## UPB1, Beta-ureidopropionase, Sus scrofa

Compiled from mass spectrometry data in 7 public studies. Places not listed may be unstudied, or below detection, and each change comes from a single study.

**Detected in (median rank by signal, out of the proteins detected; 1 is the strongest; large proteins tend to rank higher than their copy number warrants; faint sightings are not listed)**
kidney	#79 of 3300 (1 study)
oocytes	#160 of 1700 (1 study)
liver	#260 of 3700 (2 studies, 98 to 430)

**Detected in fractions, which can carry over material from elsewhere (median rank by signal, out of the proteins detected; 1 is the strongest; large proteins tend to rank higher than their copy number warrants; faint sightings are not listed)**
kidney, cytosol	#110 of 1600 (1 study)
liver, microsomes	#130 of 1600 (1 study)
liver, cytosol	#120 of 1300 (1 study)
liver, microsomes	#370 of 1800 (1 study)

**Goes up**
backfat of Ningxiang barrow pigs; 240 days vs 60 days of age: 1.9-fold (n=3)